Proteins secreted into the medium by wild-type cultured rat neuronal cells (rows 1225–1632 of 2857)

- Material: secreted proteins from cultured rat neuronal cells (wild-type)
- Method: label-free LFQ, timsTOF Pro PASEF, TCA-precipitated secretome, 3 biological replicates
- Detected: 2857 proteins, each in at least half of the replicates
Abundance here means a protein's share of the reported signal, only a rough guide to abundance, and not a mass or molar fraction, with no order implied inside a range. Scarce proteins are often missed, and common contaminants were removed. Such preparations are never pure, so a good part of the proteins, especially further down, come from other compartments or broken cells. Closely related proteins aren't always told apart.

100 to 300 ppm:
- RRM domain-containing protein (AABR07048397.1)
- ATP binding cassette subfamily E member 1 (Abce1)
- Beta-centractin (Actr1b)
- Apoptosis-inducing factor 1, mitochondrial (Aifm1)	usual location: mitochondrion and cytoplasm
- Aminoacyl tRNA synthase complex-interacting multifunctional protein 2 (Aimp2)	usual location: cytoplasm and cytosol
- AP-2 complex subunit sigma (Ap2s1)	usual location: cell membrane and membrane
- ADP-ribosylation factor 6 (Arf6)	usual location: cytoplasm and cytosol
- ADP-ribosylation factor-like protein 3 (Arl3)	usual location: Golgi and cytoplasm
- ASH2 like histone lysine methyltransferase complex subunit (Ash2l)
- ASPSCR1 tether for SLC2A4, UBX domain containing (Aspscr1)
- Atlastin-3 (Atl3)	usual location: endoplasmic reticulum
- Plasma membrane calcium-transporting ATPase 1 (Atp2b1)	usual location: cell membrane and basolateral cell membrane
- V-type proton ATPase subunit S1 (Atp6ap1)	usual location: endoplasmic reticulum and cytoplasmic vesicle
- Atxn2l protein (Atxn2l)
- Beta-1,4-galactosyltransferase (B4galt5)
- BRISC and BRCA1-A complex member 1 (Babam1)	usual location: cytoplasm and nucleus
- BAR/IMD domain-containing adapter protein 2 (Baiap2)	usual location: cytoplasm and membrane
- Calnexin (Canx)	usual location: endoplasmic reticulum and mitochondrion
- Catalase (Cat)	usual location: peroxisome
- Carbonyl reductase [NADPH] 3 (Cbr3)	usual location: cytoplasm
- CD2-associated protein (Cd2ap)	usual location: cytoplasm and cytoskeleton
- Protein CDV3 homolog (Cdv3)	usual location: cytoplasm
- Cell adhesion molecule CEACAM1 (Ceacam1)	usual location: cell membrane and lateral cell membrane
- Creatine kinase U-type, mitochondrial (Ckmt1)	usual location: mitochondrion
- Bis(monoacylglycero)phosphate synthase CLN5 (Cln5)
- CCHC-type zinc finger nucleic acid binding protein (Cnbp)	usual location: nucleus and cytoplasm
- COP9 signalosome subunit 7A (Cops7a)
- Coactosin-like protein (Cotl1)	usual location: cytoplasm and cytoskeleton
- Cytochrome c oxidase subunit 6B1 (Cox6b1)
- Carboxypeptidase N catalytic chain (Cpn1)	usual location: secreted and extracellular space
- Casein kinase II subunit beta (Csnk2b)	usual location: nucleus
- Cullin-4B (Cul4b)
- Protein CUSTOS (Custos)	usual location: nucleus
- Cytoplasmic FMR1-interacting protein (Cyfip1)
- Cytoglobin (Cygb)	usual location: cytoplasm and nucleus
- Fam49b protein (Cyrib)
- DnaJ homolog subfamily C member 7 (Dnajc7)
- Developmentally regulated GTP binding protein 2 (Drg2)
- Eukaryotic translation initiation factor 4C (Eif1ax)
- Eukaryotic translation initiation factor 2D (Eif2d)	usual location: cytoplasm
- Eukaryotic translation initiation factor 3 subunit D (Eif3d)	usual location: cytoplasm
- Eukaryotic initiation factor 4A-III (Eif4a3)	usual location: nucleus and cytoplasm
- Endoplasmic reticulum aminopeptidase 1 (Erap1)	usual location: endoplasmic reticulum
- Exosome complex component RRP45 (Exosc9)	usual location: cytoplasm and nucleus
- Family with sequence similarity 171, member A2 (Fam171a2)
- Phenylalanine--tRNA ligase alpha subunit (Farsa)	usual location: cytoplasm
- Fermitin family homolog 2 (Drosophila) (Fermt2)
- Peptidyl-prolyl cis-trans isomerase (Fkbp2)
- protein-ribulosamine 3-kinase (Fn3krp)
- Gamma-glutamylaminecyclotransferase (Ggact)
- Gamma-glutamyl hydrolase (Ggh)	usual location: secreted and extracellular space
- GMP synthase [glutamine-hydrolyzing] (Gmps)	usual location: cytoplasm and cytosol
- Guanine nucleotide-binding protein G(i) subunit alpha-1 (Gnai1)	usual location: nucleus and cytoplasm
- Gephyrin (Gphn)	usual location: postsynaptic cell membrane and cell membrane
- Vigilin (Hdlbp)	usual location: cytoplasm and nucleus
- Huntingtin-interacting protein 1-related protein (Hip1r)
- Heterogeneous nuclear ribonucleoprotein A0 (Hnrnpa0)
- Heterogeneous nuclear ribonucleoprotein L-like (Hnrnpll)
- Heterochromatin protein 1-binding protein 3 (Hp1bp3)	usual location: nucleus and chromosome
- Heat shock 70 kDa protein 4L (Hspa4l)
- Stress-70 protein, mitochondrial (Hspa9)	usual location: mitochondrion and nucleus
- Alpha-internexin (Ina)
- Jupiter microtubule associated homolog 1 (Jpt1)	usual location: nucleus and cytoplasm
- Importin subunit alpha (Kpna3)
- LIM domain and actin-binding protein 1 (Lima1)	usual location: cytoplasm and cell junction
- Lamin-B1 (Lmnb1)	usual location: nucleus
- Lsm8
- Beta-mannosidase (Manba)	usual location: lysosome
- Mitogen-activated protein kinase 9 (Mapk9/Mapk10)	usual location: cytoplasm and nucleus
- Muscleblind-like protein 2 (Mbnl2)	usual location: nucleus and cytoplasm
- Malignant T-cell-amplified sequence 1 (Mcts1)	usual location: cytoplasm
- Protein MEMO1 (Memo1)
- Metastasis-associated gene family, member 2 (Mta2)
- Myotubularin-related protein (Mtmr9)
- Exosome RNA helicase MTR4 (Mtrex)
- Alpha-soluble NSF attachment protein (Napa)	usual location: cell membrane
- Neurofilament light polypeptide (Nefl)	usual location: cell projection and axon
- Protein Niban 2 (Niban2)	usual location: cytoplasm and cytosol
- Neuroligin-2 (Nlgn2)	usual location: cell membrane and postsynaptic cell membrane
- Nucleoplasmin-3 (Npm3)
- Nucleobindin-2 (Nucb2)	usual location: Golgi and endoplasmic reticulum
- Protein O-GlcNAcase (Oga)	usual location: nucleus and cytoplasm
- UDP-N-acetylglucosamine--peptide N-acetylglucosaminyltransferase 110 kDa subunit (Ogt)	usual location: cytoplasm and nucleus
- Phosphofurin acidic cluster sorting protein 1 (Pacs1)	usual location: Golgi
- 28 kDa heat- and acid-stable phosphoprotein (Pdap1)
- Phytanoyl-CoA hydroxylase-interacting protein-like (Phyhipl)
- Protein phosphatase 1B (Ppm1b)	usual location: cytoplasm and cytosol
- Protein phosphatase 1G (Ppm1g)	usual location: cytoplasm and membrane
- Glucosidase 2 subunit beta (Prkcsh)
- Interferon-inducible double-stranded RNA-dependent protein kinase activator A (Prkra)	usual location: cytoplasm and perinuclear region
- Proteasome assembly chaperone 1 (Psmg1)
- Paraspeckle component 1 (Pspc1)	usual location: nucleus and nucleolus
- Poly(U)-binding-splicing factor PUF60 (Puf60)	usual location: nucleus
- Ras-related protein Rab-35 (Rab35)	usual location: cell membrane and membrane
- Rab3 GTPase-activating protein catalytic subunit (Rab3gap1)	usual location: cytoplasm and endoplasmic reticulum
- Ras-related protein Rab-7a (Rab7a)	usual location: cytoplasmic vesicle and phagosome membrane
- E3 SUMO-protein ligase RanBP2 (Ranbp2)
- RBR-type E3 ubiquitin transferase (Rnf14)
- RNA-binding protein RO60 (Ro60)
- Regulation of nuclear pre-mRNA domain-containing protein (Rprd1b)
- Sec1 family domain-containing protein 1 (Scfd1)	usual location: cytoplasm and endoplasmic reticulum
- Retinoid-inducible serine carboxypeptidase (Scpep1)	usual location: secreted
- Protein SEC13 homolog (Sec13)	usual location: cytoplasmic vesicle and copii-coated vesicle membrane
- Seizure 6-like protein 2 (Sez6l2)
- Shootin-1 (Shtn1)	usual location: perikaryon and cell projection
- Chromaffin granule amine transporter (Slc18a1)	usual location: cytoplasmic vesicle and secretory vesicle membrane
- Snrpd1
- Small nuclear ribonucleoprotein G (Snrpg)
- NHP2-like protein 1 (Snu13)	usual location: nucleus and nucleolus
- Superoxide dismutase [Mn], mitochondrial (Sod2)	usual location: mitochondrion
- Serine/arginine-rich splicing factor 5 (Srsf5)	usual location: nucleus
- Serine/arginine-rich splicing factor 7 (Srsf7)
- Alpha-N-acetylneuraminide alpha-2,8-sialyltransferase (St8sia1)
- Metalloreductase STEAP3 (Steap3)	usual location: endosome membrane
- Stefin A2-like 1 (Stfa2l1)
- E3 ubiquitin-protein ligase CHIP (Stub1)	usual location: cytoplasm and nucleus
- Synaptojanin-1 (Synj1)	usual location: membrane and cytoplasm
- Synaptotagmin-like protein 4 (Sytl4)	usual location: membrane and cytoplasmic vesicle
- Tbl1x protein (Tbl1x)
- TIP41-like protein (Tiprl)	usual location: cytoplasm
- Transmembrane emp24 domain-containing protein 7 (Tmed7)	usual location: endoplasmic reticulum and Golgi
- Tropomodulin-2 (Tmod2)	usual location: cytoplasm and cytoskeleton
- Splicing factor U2AF subunit (U2af2)
- Ubiquitin-like domain-containing CTD phosphatase 1 (Ublcp1)	usual location: nucleus
- Ubiquilin-1 (Ubqln1)	usual location: nucleus and cytoplasm
- Ubiquitin-fold modifier-conjugating enzyme 1 (Ufc1)
- Ubiquitin carboxyl-terminal hydrolase 15 (Usp15)	usual location: cytoplasm and nucleus
- WASH complex subunit 4 (Washc4)
- WD repeat-containing protein 82 (Wdr82)
- Exportin 7 (Xpo7)

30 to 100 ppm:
- A0A0G2K862
- P-type phospholipid transporter (Abcb1a)
- Multidrug resistance-associated protein 1 (Abcc1)
- Abl interactor 1 (Abi1)
- Active breakpoint cluster region-related protein (Abr)
- Acetyl-CoA acetyltransferase, mitochondrial (Acat1)
- Long-chain-fatty-acid--CoA ligase 4 (Acsl4)
- Actin-like protein 6A (Actl6a)
- Actin-related protein 10 (Actr10)
- Adenosine deaminase (Ada)
- ADAM metallopeptidase domain 22 (Adam22)
- Adhesion G protein-coupled receptor L2 (Adgrl2)
- Pro-adrenomedullin (Adm)
- Delta-aminolevulinic acid dehydratase (Alad)
- Anaphase-promoting complex subunit 2 (Anapc2)
- Annexin (Anxa11)
- Annexin A4 (Anxa4)
- Annexin (Anxa7)
- AP-3 complex subunit mu-1 (Ap3m1)
- Rho GTPase activating protein 1 (Arhgap1)
- E3 ubiquitin-protein ligase ARIH1 (Arih1)
- ADP-ribosylation factor like GTPase 8A (Arl8a)
- ATP synthase F(1) complex subunit delta, mitochondrial (Atp5f1d)
- Large proline-rich protein BAG6 (Bag6)
- Apoptosis regulator BAX (Bax)
- Pre-mRNA-splicing factor SPF27 (Bcas2)
- Metalloendopeptidase (Bmp1)
- eIF5-mimic protein 2 (Bzw1)
- Complement component 1 Q subcomponent-binding protein, mitochondrial (C1qbp)
- Capping protein regulator and myosin 1 linker 1 (Carmil1)
- Caspase-3 (Casp3)
- E3 ubiquitin-protein ligase CBL (Cbl)
- Coiled-coil domain-containing protein 25 (Ccdc25)
- Leukocyte surface antigen CD47 (Cd47)
- CD59 glycoprotein (Cd59)
- Serine/threonine-protein kinase MRCK beta (Cdc42bpb)
- Chromodomain-helicase-DNA-binding protein 4 (Chd4)
- 2',3'-cyclic-nucleotide 3'-phosphodiesterase (Cnp)
- COP9 signalosome complex subunit 4 (Cops4)
- Copine-1 (Cpne1)
- Copine 3 (Cpne3)
- Serine/threonine-protein phosphatase CPPED1 (Cpped1)
- Carboxypeptidase Z (Cpz)
- Cellular repressor of E1A-stimulated genes 1 (Creg1)
- Crystallin zeta like 1 (Cryzl1)
- Casein kinase I isoform alpha (Csnk1a1)
- C-terminal-binding protein 1 (Ctbp1)
- Cysteine-rich and transmembrane domain-containing protein 1 (Cystm1)
- CXXC motif containing zinc binding protein (Czib)
- Dcaf7
- Protocadherin-16 (Dchs1)
- Dctn6
- ATP-dependent RNA helicase DDX39A (Ddx39a)
- ATP-dependent RNA helicase DDX42 (Ddx42)
- Protein diaphanous homolog 1 (Diaph1)
- Exosome complex exonuclease RRP44 (Dis3)
- H/ACA ribonucleoprotein complex subunit DKC1 (Dkc1)
- Disks large homolog 1 (Dlg1)
- Dynein axonemal assembly factor 10 (Dnaaf10)
- Dynamin-3 (Dnm3)
- Dedicator of cytokinesis 11 (Dock11)
- dipeptidyl-peptidase IV (Dpp9)
- Enoyl-CoA delta isomerase 1, mitochondrial (Eci1)
- Early endosome antigen 1 (Eea1)
- Eukaryotic translation initiation factor 3 subunit E (Eif3e)
- Eukaryotic translation initiation factor 5B (Eif5b)
- Zinc phosphodiesterase ELAC protein 2 (Elac2)
- Elongin-B (Elob)
- Echinoderm microtubule-associated protein-like 4 (Eml4)
- Band 4.1-like protein 1 (Epb41l1)
- Erythrocyte membrane protein band 4.1-like 2 (Epb41l2)
- Epidermal growth factor receptor pathway substrate 15-like 1 (Eps15l1)
- Epidermal growth factor receptor kinase substrate 8-like protein 2 (Eps8l2)
- Enhancer of rudimentary homolog (Erh)
- ERO1-like protein alpha (Ero1a)
- S-formylglutathione hydrolase (Esd)
- Exocyst complex component 7 (Exoc7)
- Exosome complex component RRP41 (Exosc4)
- Exostosin-1 (Ext1)
- Junctional adhesion molecule A (F11r)
- FAS-associated factor 1 (Faf1)
- Family with sequence similarity 169, member A (Fam169a)
- rRNA 2'-O-methyltransferase fibrillarin (Fbl)
- Fibrillarin-like 1 (Fbll1)
- F-box only protein 3 (Fbxo3)
- F-box and WD-40 domain protein 17 (Fbxw17)
- Protein farnesyltransferase subunit beta (Fntb)
- Ferritin light chain 1 (Ftl1/Ripor2)
- Gigaxonin (Gan)
- GTPase activating protein and VPS9 domains 1 (Gapvd1)
- Guanylate-binding protein 2 (Gbp2)
- GTP cyclohydrolase 1 (Gch1)
- Glutamate--cysteine ligase catalytic subunit (Gclc)
- GDP-L-fucose synthase (Gfus)
- Golgi associated, gamma adaptin ear containing, ARF binding protein 2 (Gga2)
- PDZ domain-containing protein GIPC1 (Gipc1)
- Guanine nucleotide-binding protein G(i) subunit alpha-3 (Gnai3)
- Glyoxylate reductase/hydroxypyruvate reductase (Grhpr)
- General transcription factor IIF subunit 2 (Gtf2f2)
- Guanylate kinase (Guk1)
- Hyaluronan and proteoglycan link protein 4 (Hapln4)
- Porphobilinogen deaminase (Hmbs)
- High mobility group protein HMG-I/HMG-Y (Hmga1)
- Peroxisomal multifunctional enzyme type 2 (Hsd17b4)
- Heat shock-related 70 kDa protein 2 (Hspa2)
- Heparan sulfate proteoglycan 2 (Hspg2)
- Huntingtin (Htt)
- Hypoxia up-regulated protein 1 (Hyou1)
- Scaffold protein ILK (Ilk)
- Inosine-5'-monophosphate dehydrogenase 1 (Impdh1)
- IQ motif containing GTPase activating protein 3 (Iqgap3)
- Irf2bp2
- Irgq
- T-cell immunomodulatory protein (Itfg1)
- Integral membrane protein 2B (Itm2b)
- Small conductance calcium-activated potassium channel protein 3 (Kcnn3)
- Kinesin-like protein (Kif21a)
- Kinesin-like protein (Kif23)
- Importin subunit alpha (Kpna2)
- GTPase KRas (Kras)
- Lysosome-associated membrane glycoprotein 2 (Lamp2)
- Leucine--tRNA ligase, cytoplasmic (Lars1)
- LIM and SH3 domain protein 1 (Lasp1)
- Galectin (Lgalsl)
- Lipopolysaccharide-responsive and beige-like anchor protein (Lrba)
- Leucine-rich repeat-containing protein 24 (Lrrc24)
- Lrrc75a
- LSM2 homolog, U6 small nuclear RNA and mRNA degradation associated (Lsm2)
- Melanoma-associated antigen D1 (Maged1)
- Alpha-mannosidase (Man2a2)
- Microtubule-associated protein 1A (Map1a)
- Serine/threonine-protein kinase MARK2 (Mark2)
- Alpha-1,6-mannosyl-glycoprotein 2-beta-N-acetylglucosaminyltransferase (Mgat2)
- Mortality factor 4-like protein 2 (Morf4l2)
- MAGUK p55 subfamily member 2 (Mpp2)
- Matrix remodeling-associated protein 8 (Mxra8)
- Myelin expression factor 2 (Myef2)
- Unconventional myosin-XVIIIa (Myo18a)
- Unconventional myosin-Va (Myo5a)
- N(alpha)-acetyltransferase 15, NatA auxiliary subunit (Naa15)
- NEDD8-activating enzyme E1 regulatory subunit (Nae1)
- Gamma-soluble NSF attachment protein (Napg)
- Nuclear cap-binding protein subunit 1 (Ncbp1)
- HECT-type E3 ubiquitin transferase (Nedd4l)
- Sialidase-1 (Neu1)
- Deaminated glutathione amidase (Nit1)
- Neurolysin, mitochondrial (Nln)
- NmrA-like family domain-containing protein 1 (Nmral1)
- Nucleolar protein 58 (Nop58)
- Aminopeptidase-like 1 (Npepl1)
- Nuclear receptor-binding protein (Nrbp1)
- NudC domain-containing protein 3 (Nudcd3)
- ADP-sugar pyrophosphatase (Nudt5)
- tRNA N6-adenosine threonylcarbamoyltransferase (Osgep)
- P2Y purinoceptor 12 (P2ry12)
- Polyadenylate-binding protein 2 (Pabpn1)
- Protein associated with LIN7 2, MAGUK p55 family member (Pals2)
- Paox
- Bifunctional 3'-phosphoadenosine 5'-phosphosulfate synthase 1 (Papss1)
- Parp3
- Poly(rC) binding protein 2 (Pcbp2)
- Protocadherin 10 (Pcdh10)
- Cadherin-related neuronal receptor 3 (Pcdha3)
- Pcdhb14
- Ethanolamine-phosphate cytidylyltransferase (Pcyt2)
- Programmed cell death protein 5 (Pdcd5)
- Programmed cell death protein 6 (Pdcd6)
- Retinal rod rhodopsin-sensitive cGMP 3',5'-cyclic phosphodiesterase subunit delta (Pde6d)
- Prefoldin subunit 6 (Pfdn6)
- Phosphorylated adapter RNA export protein (Phax)
- PHD finger-like domain-containing protein 5A (Phf5a)
- Tissue-type plasminogen activator (Plat)
- 1-phosphatidylinositol 4,5-bisphosphate phosphodiesterase delta-1 (Plcd1)
- Phosphoinositide phospholipase C (Plcd3)
- Procollagen-lysine,2-oxoglutarate 5-dioxygenase 2 (Plod2)
- Plexin-B1 (Plxnb1)
- DNA-directed RNA polymerase II subunit RPB7 (Polr2g)
- Peptidyl-prolyl cis-trans isomerase (Ppih)
- Periplakin (Ppl)
- Serine/threonine-protein phosphatase PP1-beta catalytic subunit (Ppp1cb)
- Serine/threonine-protein phosphatase PP1-gamma catalytic subunit (Ppp1cc)
- Protein phosphatase 1 regulatory subunit 12A (Ppp1r12a)
- Ppp2r5c
- Thioredoxin-dependent peroxide reductase, mitochondrial (Prdx3)
- U4/U6 small nuclear ribonucleoprotein Prp4 (Prpf4)
- Protein PRRC1 (Prrc1)
- Proteasome activator complex subunit 4 (Psme4)
- Proteasome assembly chaperone 2 (Psmg2)
- Phosphoserine phosphatase (Psph)
- Prostaglandin reductase 2 (Ptgr2)
- Protein tyrosine phosphatase type IVA 1 (Ptp4a1)
- Protein-tyrosine-phosphatase (Ptprk)
- Ester hydrolase C11orf54 homolog (Q5U2Q3)
- Ras-related protein Rab-21 (Rab21)
- Ras-related protein Rab-34 (Rab34)
- Geranylgeranyl transferase type-2 subunit alpha (Rabggta)
- Ras-related protein Ral-A (Rala)
- Ras-related protein Ral-B (Ralb)
- RNA guanine-7 methyltransferase activating subunit (Ramac)
- Ras GTPase-activating protein 3 (Rasa3)
- RB binding protein 4, chromatin remodeling factor like 1 (Rbbp4)
- Retinoblastoma-binding protein 5 (Rbbp5)
- Protein RCC2 (Rcc2)
- Regulator of G-protein signaling 17 (Rgs17)
- Regulator of G-protein signaling 7 (Rgs7)
- Rho-related GTP-binding protein RhoG (Rhog)
- Roundabout homolog 1 (Robo1)
- Replication protein A subunit (Rpa1)
- Replication protein A 32 kDa subunit (Rpa2)
- Large ribosomal subunit protein eL31 (Rpl31)
- Dolichyl-diphosphooligosaccharide--protein glycosyltransferase subunit 1 (Rpn1)
- Ras-related protein R-Ras (Rras)
- Ribosome-binding protein 1 (Rrbp1)
- Ribonucleoside-diphosphate reductase (Rrm1)
- RNA 3'-terminal phosphate cyclase (Rtca)
- RNA transcription, translation and transport factor protein (Rtraf)
- Protein S100-A10 (S100a10)
- SAP domain-containing ribonucleoprotein (Sarnp)
- Secernin 3 (Scrn3)
- SCY1-like protein 2 (Scyl2)
- Sidekick cell adhesion molecule 2 (Sdk2)
- SEC23-interacting protein (Sec23ip)
- SEC24 homolog A, COPII coat complex component (Sec24a)
- Protein transport protein Sec31A (Sec31a)
- Semaphorin-3B (Sema3b)
- Semaphorin 4D (Sema4d)
- Neuronal-specific septin-3 (Septin3)
- Splicing factor 3A subunit 2 (Sf3a2)
- Splicing factor 3B subunit 4 (Sf3b4)
- SH3 domain-binding glutamic acid-rich-like protein 3 (Sh3bgrl3)
- Sialate O-acetylesterase (Siae)
- Solute carrier family 25 member 3 (Slc25a3)
- Sulfate transporter (Slc26a2)
- Solute carrier organic anion transporter family member 3A1 (Slco3a1)
- Structural maintenance of chromosomes flexible hinge domain containing 1 (Smchd1)
- U1 small nuclear ribonucleoprotein A (Snrpa)
- Sorting nexin-1 (Snx1)
- Sorting nexin 12 (Snx12)
- Sorting nexin (Snx18)
- Sorbitol dehydrogenase (Sord)
- Spermidine synthase (Srm)
- Serine/arginine repetitive matrix 2 (Srrm2)
- Serine/threonine-protein kinase 24 (Stk24)
- Sulfotransferase 2B1 (Sult2b1)
- Sulfotransferase 4A1 (Sult4a1)
- Sulfite oxidase, mitochondrial (Suox)
- FACT complex subunit (Supt16h)
- SPT6 homolog, histone chaperone and transcription elongation factor (Supt6h)
- Synaptotagmin-4 (Syt4)
- Transcription elongation factor A protein 1 (Tcea1)
- Transcription elongation regulator 1 (Tcerg1)
- THO complex subunit 2 (Thoc2l)
- Tight junction protein 2 (Tjp2)
- DNA topoisomerase 1 (Top1)
- Tpbgl
- Tumor susceptibility gene 101 protein (Tsg101)
- Tetraspanin (Tspan4)
- Tetraspanin (Tspan7)
- Tubulin gamma-1 chain (Tubg1)
- U2 small nuclear RNA auxiliary factor 1 (U2af1)
- Ubiquitin-like modifier-activating enzyme 6 (Uba6)
- Ubiquitin-conjugating enzyme E2K (Ube2k)
- Ubiquitin-conjugating enzyme E2O (Ube2o)
- Ubiquitin-conjugating enzyme E2 variant 2 (Ube2v2)
- UBX domain-containing protein 4 (Ubxn4)
- UBX domain-containing protein 7 (Ubxn7)
- UDP-glucose:glycoprotein glucosyltransferase 1 (Uggt1)
- Umps
- Utrophin (Utrn)
- Protein VAC14 homolog (Vac14)
- Vesicle-associated membrane protein 7 (Vamp7)
- Vbp1
- Vacuolar protein-sorting-associated protein 36 (Vps36)
- Vacuolar protein sorting-associated protein 4A (Vps4a)
- WASH complex subunit 2 (Washc2)
- Methylosome protein WDR77 (Wdr77)
- YTH domain-containing family protein (Ythdf3)
- Zinc finger CCCH domain-containing protein 14 (Zc3h14)